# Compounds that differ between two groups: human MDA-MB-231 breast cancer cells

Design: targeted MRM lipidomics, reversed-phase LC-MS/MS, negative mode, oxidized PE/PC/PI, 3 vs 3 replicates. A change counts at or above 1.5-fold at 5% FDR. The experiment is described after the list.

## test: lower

| Name | Factor | q |
| --- | --- | --- |
| PE 18:1/20:4;O3 | 24x | 3e-06 |
| PE 18:0/20:4;O3 | 23x | 3e-06 |
| PC 16:0/20:4;O3 | 19x | 0.0002 |
| PI 18:0/20:4;O3 | 16x | 6e-06 |
| PI 18:0/22:4;O3 (tentative) | 13x | 6e-06 |
| PI 18:1/20:4;O3 | 8.5x | 0.004 |
| PC 18:1/20:4;O2 | 7.2x | 9e-05 |
| PC 18:1/20:4;O3 | 7.1x | 0.004 |
| PI 18:1/20:4;O2 | 6.9x | 0.004 |
| PE 16:0/22:4;O | 6.2x | 5e-05 |
| PE 18:1/20:4;O2 | 5.3x | 5e-05 |
| PE 16:0/20:4;O | 4.9x | 9e-05 |
| PI 16:0/20:4;O | 4.6x | 0.004 |
| PE 18:1/20:4;O | 4.4x | 9e-05 |
| PI 18:0/20:4;O2 | 4.3x | 9e-05 |
| PE 18:0/20:4;O2 | 3.8x | 0.0004 |
| PI 18:0/20:4;O | 3.6x | 0.0008 |
| PI 18:1/20:4;O | 3.6x | 0.001 |
| PE 18:0/22:4;O2 (tentative) | 3.3x | 0.004 |
| PI 18:0/22:4;O2 (tentative) | 3.1x | 0.0009 |
| PI 18:0/22:4;O | 2.9x | 0.0006 |
| PE 18:0/20:4;O | 2.7x | 0.003 |
| PC 18:0/20:4;O | 2.5x | 0.006 |
| PC 18:0/20:4;O2 | 2.4x | 0.02 |
| PC 18:1/20:4;O | 2.2x | 0.004 |
| PC 16:0/20:4;O | 1.9x | 0.006 |
| PC 16:0/22:4;O2 (tentative) | 1.7x | 0.03 |

What differed: RSL3 plus ferrostatin-1 vs RSL3 alone, 1 µM RSL3 for 2 h. RSL3 inhibits glutathione peroxidase 4 (GPX4), the enzyme that reduces phospholipid hydroperoxides, and is a standard trigger of ferroptosis. Ferrostatin-1 is a radical-trapping antioxidant that stops lipid peroxidation chain reactions and so blocks ferroptosis. MDA-MB-231 triple-negative breast cancer cells were treated for 2 h with 1 µM RSL3, either with 3 µM ferrostatin-1 or without it. Oxidized PC, PE and PI species were then measured by targeted LC-MS/MS.

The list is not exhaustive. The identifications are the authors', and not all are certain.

Adding ferrostatin-1 lowers almost every oxidized species, and tri-oxygenated PE species such as PE 18:1/20:4;O3 and PE 18:0/20:4;O3 fall the most. PC species with a single oxygen are among the least affected. This pattern fits ferrostatin-1 acting on the peroxidation chain reaction rather than on baseline oxidation.